NCU09545 Methylenetetrahydrofolate reductase 2, Neurospora crassa

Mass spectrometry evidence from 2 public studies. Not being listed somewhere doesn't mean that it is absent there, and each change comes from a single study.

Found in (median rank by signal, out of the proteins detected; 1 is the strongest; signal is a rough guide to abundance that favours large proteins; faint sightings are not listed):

* cultured cells  no. 1100 of 2800 (1 study)
* mycelium  no. 1600 of 3600 (1 study)
* conidia  no. 1900 of 3600 (1 study)